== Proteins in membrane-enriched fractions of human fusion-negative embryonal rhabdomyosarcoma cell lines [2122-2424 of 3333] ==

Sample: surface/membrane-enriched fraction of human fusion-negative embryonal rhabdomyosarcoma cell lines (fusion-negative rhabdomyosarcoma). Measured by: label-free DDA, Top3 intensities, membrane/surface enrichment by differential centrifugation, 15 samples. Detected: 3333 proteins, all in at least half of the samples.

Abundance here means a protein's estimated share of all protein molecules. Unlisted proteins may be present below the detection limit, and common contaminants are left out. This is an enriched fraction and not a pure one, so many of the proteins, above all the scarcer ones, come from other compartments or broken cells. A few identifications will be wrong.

rank,gene_name,accession,amount (ppm),seen_in,known_location
2122,PHAX,Q9H814,17,11/15,nucleus and nucleoplasm
2123,CNEP1R1,Q8N9A8,17,14/15,nucleus and cytoplasm
2124,MRPL23,Q16540,17,15/15,mitochondrion
2125,NOTCH1,P46531,17,8/15,cell membrane and late endosome membrane
2126,SARM1,Q6SZW1,17,12/15,cytoplasm and cell projection
2127,CDK5RAP3,Q96JB5,17,13/15,endoplasmic reticulum and cytoplasm
2128,TOR1A,O14656,17,11/15,endoplasmic reticulum and nucleus
2129,EIF2B2,P49770,17,13/15,cytoplasm and cytosol
2130,COIL,P38432,17,12/15,nucleus and cajal body
2131,SKIC8,Q9GZS3,17,11/15,nucleus and cytoplasm
2132,RFC4,P35249,17,10/15,nucleus
2133,PLIN2,Q99541,17,12/15,membrane and lipid droplet
2134,MRPS5,P82675,17,14/15,mitochondrion
2135,MBOAT2,Q6ZWT7,17,12/15,endoplasmic reticulum
2136,PSMA1,P25786,17,11/15,cytoplasm and nucleus
2137,RAVER1,Q8IY67,17,12/15,nucleus and cytoplasm
2138,NUP98,P52948,17,15/15,nucleus and nuclear pore complex
2139,HMGA2,P52926,17,9/15,nucleus
2140,CNOT7,Q9UIV1,17,10/15,nucleus and cytoplasm
2141,CSTF2,P33240,17,11/15,nucleus
2142,Q6ZSR9,Q6ZSR9,17,15/15,
2143,CAPN5,O15484,17,8/15,
2144,HSPE1,P61604,17,15/15,mitochondrion
2145,DHX57,Q6P158,17,10/15,
2146,DPY19L1,Q2PZI1,17,12/15,endoplasmic reticulum
2147,NDUFV1,P49821,17,8/15,mitochondrion
2148,IWS1,Q96ST2,17,13/15,nucleus
2149,NOTCH2,Q04721,17,10/15,cell membrane and nucleus
2150,TPP1,O14773,17,13/15,lysosome and melanosome
2151,UBE2Z,Q9H832,17,11/15,cytoplasm and nucleus
2152,TRIQK,Q629K1,17,13/15,endoplasmic reticulum
2153,ELOC,Q15369,17,12/15,nucleus
2154,PSMA7,O14818,17,13/15,cytoplasm and nucleus
2155,PELO,Q9BRX2,17,11/15,cytoplasm
2156,PIGO,Q8TEQ8,17,12/15,endoplasmic reticulum
2157,PEX13,Q92968,17,11/15,peroxisome
2158,NASP,P49321,16,13/15,cytoplasm and nucleus
2159,GAK,O14976,16,10/15,cytoplasm and perinuclear region
2160,CRIP2,P52943,16,9/15,
2161,CDIP1,Q9H305,16,10/15,late endosome membrane and lysosome
2162,PIPSL,A2A3N6,16,11/15,cytoplasm
2163,CBX1,P83916,16,10/15,nucleus
2164,DAXX,Q9UER7,16,11/15,cytoplasm and nucleus
2165,ATP5PF,P18859,16,14/15,mitochondrion
2166,WDR6,Q9NNW5,16,10/15,cytoplasm
2167,ENTPD6,O75354,16,12/15,Golgi and secreted
2168,DNAJC10,Q8IXB1,16,13/15,endoplasmic reticulum
2169,PML,P29590,16,9/15,nucleus and nucleoplasm
2170,TTC1,Q99614,16,11/15,
2171,VIRMA,Q69YN4,16,12/15,nucleus and nucleoplasm
2172,GRWD1,Q9BQ67,16,11/15,nucleus and nucleolus
2173,RAB12,Q6IQ22,16,14/15,recycling endosome membrane and lysosome
2174,PACC1,Q9H813,16,13/15,cell membrane
2175,ARLN,Q8WVX3,16,12/15,endoplasmic reticulum
2176,MAP1S,Q66K74,16,11/15,nucleus and cytoplasm
2177,CYRIA,Q9H0Q0,16,12/15,membrane
2178,CTSB,P07858,16,13/15,lysosome and melanosome
2179,IPO9,Q96P70,16,14/15,cytoplasm and nucleus
2180,CSNK1G3,Q9Y6M4,16,13/15,cytoplasm
2181,SFT2D2,O95562,16,12/15,membrane
2182,NDRG3,Q9UGV2,16,12/15,
2183,PSMA2,P25787,16,12/15,cytoplasm and nucleus
2184,HDAC3,O15379,16,11/15,nucleus and chromosome
2185,SPRY1,O43609,16,11/15,cytoplasm and membrane
2186,TIMM22,Q9Y584,16,15/15,mitochondrion
2187,RECQL,P46063,16,11/15,nucleus
2188,ACSL1,P33121,16,14/15,mitochondrion and peroxisome
2189,TSPAN9,O75954,16,10/15,membrane
2190,CDK6,Q00534,16,10/15,cytoplasm and nucleus
2191,BAIAP2,Q9UQB8,16,12/15,cytoplasm and membrane
2192,UBIAD1,Q9Y5Z9,16,9/15,endoplasmic reticulum and Golgi
2193,DAP3,P51398,16,12/15,mitochondrion
2194,RBM5,P52756,16,9/15,nucleus
2195,S100A4,P26447,16,9/15,secreted and nucleus
2196,EDF1,O60869,16,9/15,cytoplasm and nucleus
2197,SUMO1/SUMO1P1,P63165,16,10/15,nucleus and cytoplasm
2198,DNAJC3,Q13217,16,9/15,endoplasmic reticulum
2199,DECR1,Q16698,16,12/15,mitochondrion
2200,KIF13B,Q9NQT8,16,11/15,cytoplasm and cytoskeleton
2201,PSEN2,P49810,16,13/15,endoplasmic reticulum and Golgi
2202,TUSC3,Q13454,16,12/15,endoplasmic reticulum
2203,NBAS,A2RRP1,16,10/15,cytoplasm and endoplasmic reticulum
2204,WTAP,Q15007,15,11/15,nucleus and nucleoplasm
2205,PRRC2B,Q5JSZ5,15,9/15,
2206,MON1B,Q7L1V2,15,8/15,
2207,SGCA,Q16586,15,12/15,cell membrane and sarcolemma
2208,SDHB,P21912,15,11/15,mitochondrion
2209,GAPVD1,Q14C86,15,10/15,membrane and endosome
2210,ATP6V1C1,P21283,15,13/15,cytoplasmic vesicle and secretory vesicle
2211,GEMIN7,Q9H840,15,13/15,nucleus and nucleoplasm
2212,EBAG9,O00559,15,14/15,Golgi
2213,SEMA6B,Q9H3T3,15,10/15,cell membrane
2214,LLPH,Q9BRT6,15,9/15,nucleus and nucleolus
2215,MPZL1,O95297,15,14/15,membrane
2216,TMEM168,Q9H0V1,15,8/15,nucleus
2217,SYAP1,Q96A49,15,14/15,cytoplasm and perinuclear region
2218,POLD3,Q15054,15,12/15,cytoplasm and nucleus
2219,PSMB4,P28070,15,11/15,cytoplasm and nucleus
2220,RPRD1A,Q96P16,15,10/15,nucleus
2221,RMND1,Q9NWS8,15,12/15,mitochondrion
2222,P3H1,Q32P28,15,10/15,endoplasmic reticulum and secreted
2223,DDX54,Q8TDD1,15,12/15,nucleus and nucleolus
2224,MEAK7,Q6P9B6,15,11/15,membrane and cytoplasm
2225,ARID1A,O14497,15,10/15,nucleus
2226,CHSY3,Q70JA7,15,8/15,Golgi
2227,ZDHHC3,Q9NYG2,15,12/15,Golgi
2228,HINT3,Q9NQE9,15,14/15,cytoplasm and nucleus
2229,PLCB3,Q01970,15,10/15,cytoplasm and membrane
2230,CNPY2,Q9Y2B0,15,13/15,endoplasmic reticulum
2231,RAB29,O14966,15,12/15,cell membrane and cytoplasm
2232,TP53I11,O14683,15,12/15,membrane
2233,SRL,Q86TD4,15,9/15,sarcoplasmic reticulum lumen and sarcoplasmic reticulum membrane
2234,SMG9,Q9H0W8,15,11/15,
2235,UFD1,Q92890,15,10/15,nucleus and cytoplasm
2236,SYNJ2BP,P57105,15,15/15,mitochondrion
2237,RANBP1,P43487,15,12/15,
2238,RBM15,Q96T37,15,10/15,nucleus and nucleoplasm
2239,PRKAA1,Q13131,15,12/15,cytoplasm and nucleus
2240,CROCC,Q5TZA2,15,11/15,cytoplasm and cytoskeleton
2241,SNTB2,Q13425,15,13/15,membrane and cytoplasmic vesicle
2242,AK2,P54819,14,13/15,mitochondrion
2243,DNAAF5,Q86Y56,14,12/15,cytoplasm and dynein axonemal particle
2244,CDC42SE2,Q9NRR3,14,12/15,cytoplasm and cytoskeleton
2245,ZRANB2,O95218,14,11/15,nucleus
2246,DNAJB14,Q8TBM8,14,13/15,endoplasmic reticulum and nucleus
2247,TIMM29,Q9BSF4,14,9/15,mitochondrion
2248,MRPL43,Q8N983,14,13/15,mitochondrion
2249,RBM22,Q9NW64,14,10/15,nucleus and cytoplasm
2250,SURF6,O75683,14,9/15,nucleus and nucleoplasm
2251,SLC30A5,Q8TAD4,14,11/15,Golgi and cytoplasmic vesicle
2252,BLOC1S1,P78537,14,15/15,mitochondrion and cytoplasm
2253,GTF3C4,Q9UKN8,14,9/15,nucleus
2254,CXADR,P78310,14,9/15,cell membrane and basolateral cell membrane
2255,CD99L2,Q8TCZ2,14,14/15,cell membrane and cell junction
2256,EMC8,O43402,14,13/15,endoplasmic reticulum
2257,CHPF,Q8IZ52,14,13/15,Golgi and cytoplasm
2258,GPX7,Q96SL4,14,15/15,secreted
2259,ELOB,Q15370,14,14/15,nucleus
2260,ACAD9,Q9H845,14,13/15,mitochondrion
2261,ANO10,Q9NW15,14,13/15,cell membrane
2262,RSL24D1,Q9UHA3,14,12/15,nucleus and nucleolus
2263,DNM1L,O00429,14,11/15,cytoplasm and cytosol
2264,FYTTD1,Q96QD9,14,12/15,nucleus and nucleoplasm
2265,EVA1B,Q9NVM1,14,13/15,membrane
2266,ADCY9,O60503,14,8/15,cell membrane
2267,GPC4,O75487,14,12/15,cell membrane and secreted
2268,TUBGCP3,Q96CW5,14,13/15,cytoplasm and cytoskeleton
2269,IGSF3,O75054,14,8/15,membrane
2270,P4HA1,P13674,14,12/15,endoplasmic reticulum
2271,ACSL4,O60488,14,14/15,mitochondrion and peroxisome
2272,MRPL17,Q9NRX2,14,13/15,mitochondrion
2273,CSDE1,O75534,14,10/15,cytoplasm and stress granule
2274,HTATSF1,O43719,14,11/15,nucleus and chromosome
2275,FMNL3,Q8IVF7,14,13/15,cytoplasm and cell membrane
2276,WASHC4,Q2M389,14,12/15,early endosome
2277,PLOD1,Q02809,14,12/15,rough endoplasmic reticulum membrane
2278,ZC3H18,Q86VM9,14,10/15,nucleus
2279,PHF5A,Q7RTV0,14,10/15,nucleus
2280,PLOD3,O60568,14,8/15,rough endoplasmic reticulum and endoplasmic reticulum
2281,GAS1,P54826,14,13/15,cell membrane
2282,NRP2,O60462,14,12/15,membrane and secreted
2283,UBE2V2,Q15819,14,15/15,
2284,MBLAC2,Q68D91,14,13/15,endoplasmic reticulum and cell membrane
2285,DIMT1,Q9UNQ2,14,11/15,nucleus and nucleoplasm
2286,TXNDC5,Q8NBS9,14,11/15,endoplasmic reticulum
2287,ARID2,Q68CP9,14,8/15,nucleus
2288,RANBP10,Q6VN20,14,11/15,cytoplasm and cytosol
2289,PPFIA1,Q13136,14,10/15,cytoplasm and cell cortex
2290,AKT1S1,Q96B36,14,10/15,cytoplasm and cytosol
2291,DHX16,O60231,14,10/15,nucleus and nucleoplasm
2292,TSPAN6,O43657,14,9/15,membrane
2293,MRPS18A,Q9NVS2,14,9/15,mitochondrion
2294,TLE3,Q04726,14,11/15,nucleus
2295,USP10,Q14694,13,11/15,cytoplasm and nucleus
2296,TMEM237,Q96Q45,13,8/15,membrane and cell projection
2297,TPI1,P60174,13,14/15,cytoplasm
2298,SEH1L,Q96EE3,13,11/15,chromosome and centromere
2299,PGAM1,P18669,13,14/15,
2300,SMARCD1,Q96GM5,13,10/15,nucleus
2301,ARHGEF40,Q8TER5,13,13/15,cytoplasm
2302,ACBD5,Q5T8D3,13,14/15,peroxisome
2303,MAIP1,Q8WWC4,13,13/15,mitochondrion
2304,NCALD,P61601,13,11/15,
2305,NR3C1,P04150,13,12/15,cytoplasm and nucleus
2306,NFXL1,Q6ZNB6,13,13/15,membrane
2307,SNX5,Q9Y5X3,13,10/15,endosome and early endosome
2308,ABCB10,Q9NRK6,13,13/15,mitochondrion
2309,OGT,O15294,13,14/15,nucleus and cytoplasm
2310,EEF1E1,O43324,13,15/15,cytoplasm and cytosol
2311,NEDD4,P46934,13,9/15,cytoplasm and nucleus
2312,ZMYM2,Q9UBW7,13,12/15,nucleus
2313,TRMT1L,Q7Z2T5,13,10/15,nucleus and nucleolus
2314,ZNF207,O43670,13,10/15,nucleus and chromosome
2315,PACSIN3,Q9UKS6,13,11/15,cytoplasm and cell membrane
2316,ZC3H4,Q9UPT8,13,11/15,chromosome
2317,IDH2,P48735,13,12/15,mitochondrion
2318,FIS1,Q9Y3D6,13,13/15,mitochondrion and peroxisome
2319,MTA3,Q9BTC8,13,11/15,nucleus and cytoplasm
2320,ZBTB14,O43829,13,9/15,nucleus
2321,PFKM,P08237,13,10/15,cytoplasm
2322,PDLIM7,Q9NR12,13,10/15,cytoplasm and cytoskeleton
2323,GTF3C1,Q12789,13,11/15,nucleus
2324,SCYL2,Q6P3W7,13,12/15,cytoplasmic vesicle and clathrin-coated vesicle
2325,BAZ1B,Q9UIG0,13,11/15,nucleus
2326,PCID2,Q5JVF3,13,10/15,cytoplasm and nucleus
2327,ANKRD17,O75179,13,11/15,cytoplasm and nucleus
2328,DNAAF10,Q96MX6,13,11/15,dynein axonemal particle
2329,ARVCF,O00192,13,9/15,cell junction and adherens junction
2330,DOCK1,Q14185,13,12/15,cytoplasm and membrane
2331,ELP3,Q9H9T3,13,11/15,cytoplasm and nucleus
2332,MLH1,P40692,13,14/15,nucleus and chromosome
2333,HAX1,O00165,13,13/15,mitochondrion and endoplasmic reticulum
2334,TMBIM6,P55061,13,12/15,endoplasmic reticulum
2335,TMEM127,O75204,13,13/15,cell membrane and cytoplasm
2336,BCCIP,Q9P287,13,12/15,nucleus and cytoplasm
2337,SMNDC1,O75940,13,9/15,nucleus and cajal body
2338,USP9X,Q93008,13,12/15,cytoplasm and cytosol
2339,ST3GAL4,Q11206,13,10/15,Golgi and secreted
2340,SRSF4,Q08170,13,8/15,nucleus
2341,NDUFA8,P51970,13,10/15,mitochondrion
2342,TUBGCP2,Q9BSJ2,13,10/15,cytoplasm and cytoskeleton
2343,SKIC2,Q15477,13,10/15,nucleus and cytoplasm
2344,NOL6,Q9H6R4,13,10/15,nucleus and nucleolus
2345,RFT1,Q96AA3,13,10/15,endoplasmic reticulum
2346,DCTN3,O75935,13,11/15,cytoplasm and cytoskeleton
2347,TRIR,Q9BQ61,13,11/15,
2348,NAA10,P41227,13,9/15,cytoplasm and nucleus
2349,SCARF2,Q96GP6,13,10/15,membrane
2350,HDGFL2,Q7Z4V5,13,9/15,nucleus and cytoplasm
2351,PCDH7,O60245,13,8/15,cell membrane
2352,AIDA,Q96BJ3,13,9/15,
2353,SSR2,P43308,12,10/15,endoplasmic reticulum
2354,ST3GAL2,Q16842,12,12/15,Golgi and secreted
2355,TMEM161A,Q9NX61,12,8/15,membrane
2356,PDHB,P11177,12,12/15,mitochondrion
2357,NUP35,Q8NFH5,12,11/15,nucleus and nuclear pore complex
2358,PPIL4,Q8WUA2,12,8/15,nucleus
2359,BABAM1,Q9NWV8,12,9/15,cytoplasm and nucleus
2360,TTI2,Q6NXR4,12,10/15,
2361,TMUB2,Q71RG4,12,10/15,membrane
2362,ERG28,Q9UKR5,12,15/15,endoplasmic reticulum
2363,PIP4K2A,P48426,12,9/15,cell membrane and nucleus
2364,SLC30A1,Q9Y6M5,12,10/15,cell membrane and basolateral cell membrane
2365,MYO9B,Q13459,12,9/15,cytoplasm and cell cortex
2366,COG2,Q14746,12,11/15,Golgi
2367,WDR3,Q9UNX4,12,12/15,nucleus and nucleolus
2368,CSGALNACT2,Q8N6G5,12,10/15,Golgi
2369,FAM8A1,Q9UBU6,12,15/15,membrane
2370,SCARB1,Q8WTV0,12,9/15,cell membrane and membrane
2371,GEMIN6,Q8WXD5,12,11/15,nucleus and nucleoplasm
2372,RPS29,P62273,12,9/15,cytoplasm and cytosol
2373,CUL3,Q13618,12,8/15,nucleus and Golgi
2374,ADCY6,O43306,12,9/15,cell membrane and cell projection
2375,SKIC3,Q6PGP7,12,13/15,cytoplasm and nucleus
2376,TRIM16,O95361,12,10/15,cytoplasm
2377,LARP4B,Q92615,12,11/15,cytoplasm and cytosol
2378,GALNT16,Q8N428,12,10/15,Golgi
2379,CAP1,Q01518,12,13/15,cell membrane
2380,XRCC1,P18887,12,11/15,nucleus and chromosome
2381,TMEM256,Q8N2U0,12,14/15,membrane
2382,NSA2,O95478,12,10/15,nucleus and nucleolus
2383,DTD1,Q8TEA8,12,12/15,nucleus and cytoplasm
2384,PIN1,Q13526,12,12/15,nucleus and cytoplasm
2385,ADD1,P35611,12,9/15,cytoplasm and cytoskeleton
2386,S100A8,P05109,12,11/15,secreted and cytoplasm
2387,MAN1A1,P33908,12,9/15,Golgi
2388,ECPAS,Q5VYK3,12,14/15,endoplasmic reticulum and endosome
2389,ABCA3,Q99758,12,9/15,endosome and multivesicular body membrane
2390,ISY1,Q9ULR0,12,9/15,nucleus
2391,DNAJC9,Q8WXX5,12,9/15,nucleus and cytoplasm
2392,APRT,P07741,12,13/15,cytoplasm
2393,TBK1,Q9UHD2,12,13/15,cytoplasm
2394,MFSD14B,Q5SR56,12,8/15,membrane
2395,CCDC126,Q96EE4,12,8/15,secreted
2396,GPC3,P51654,12,8/15,cell membrane
2397,MCM3AP,O60318,12,12/15,nucleus and nuclear pore complex
2398,NSUN2,Q08J23,12,12/15,nucleus and nucleolus
2399,PARK7,Q99497,12,14/15,cell membrane and cytoplasm
2400,SFXN4,Q6P4A7,12,14/15,mitochondrion
2401,LEO1,Q8WVC0,12,12/15,nucleus
2402,MED30,Q96HR3,12,11/15,nucleus
2403,ARMC1,Q9NVT9,12,10/15,cytoplasm and mitochondrion
2404,PRKACB,P22694,11,9/15,cytoplasm and cell membrane
2405,CLN6,Q9NWW5,11,10/15,endoplasmic reticulum
2406,TMEM68,Q96MH6,11,15/15,endoplasmic reticulum
2407,NDUFA11,Q86Y39,11,13/15,mitochondrion
2408,TENM3,Q9P273,11,11/15,cell membrane and cell projection
2409,POP1,Q99575,11,9/15,nucleus and nucleolus
2410,NDUFB3,O43676,11,13/15,mitochondrion
2411,AP2S1,P53680,11,13/15,cell membrane and membrane
2412,ANAPC7,Q9UJX3,11,11/15,cytoplasm and cytoskeleton
2413,MRPL18,Q9H0U6,11,13/15,mitochondrion
2414,CD99,P14209,11,8/15,membrane
2415,NDUFAF2,Q8N183,11,10/15,mitochondrion
2416,MYH3,P11055,11,11/15,cytoplasm and myofibril
2417,WDR46,O15213,11,10/15,nucleus and nucleolus
2418,ZC3HAV1L,Q96H79,11,11/15,
2419,NUP50,Q9UKX7,11,9/15,nucleus and nuclear pore complex
2420,ANKRD28,O15084,11,12/15,nucleus and nucleoplasm
2421,TMED3,Q9Y3Q3,11,10/15,endoplasmic reticulum and Golgi
2422,TFPI,P10646,11,9/15,secreted and microsome membrane
2423,RHOT1,Q8IXI2,11,8/15,mitochondrion
2424,PCMT1,P22061,11,11/15,cytoplasm and cytosol